## Outer membrane protein assembly factor BamD (bamD), Pseudomonas aeruginosa

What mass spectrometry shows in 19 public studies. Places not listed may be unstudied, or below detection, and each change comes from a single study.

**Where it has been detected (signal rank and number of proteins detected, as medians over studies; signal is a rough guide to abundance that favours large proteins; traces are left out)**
cultured cells (Pseudomonas aeruginosa with Pseudomonas phage WCHPA-P1) — rank 280 of 3400 (1 study)
cultured cells — rank 470 of 2800 (13 studies, middle half 320 to 750)
intracellular in epithelial cells (Pseudomonas aeruginosa with Homo sapiens) — rank 640 of 4200 (1 study)
cultured cells (Pseudomonas aeruginosa with Pseudomonas phage phiKZ) — rank 700 of 3000 (2 studies, 260 to 1100)

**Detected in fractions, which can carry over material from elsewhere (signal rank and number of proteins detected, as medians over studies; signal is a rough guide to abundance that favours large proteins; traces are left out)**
cultured cells, outer membrane — rank 84 of 490 (1 study)
cultured cells, extracellular vesicles — rank 240 of 1500 (2 studies, 85 to 400)
cultured cells, membranes — rank 380 of 2000 (2 studies, 64 to 690)

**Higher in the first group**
carbenicillin (4 h) vs untreated 4 h control, in Pseudomonas aeruginosa clinical isolate LESB58 grown in cation-adjusted Mueller-Hinton broth: 2-fold (n=4)

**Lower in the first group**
10 µM D3 vs DMSO, in Pseudomonas aeruginosa PAO1 cells: 1.6-fold (n=4)

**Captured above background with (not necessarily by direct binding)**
heme probe IW39 vs DMSO, cells grown in minimal medium, in probe-labelled, biotin-enriched proteins from Pseudomonas aeruginosa PAO1 cells: 11-fold (n=4)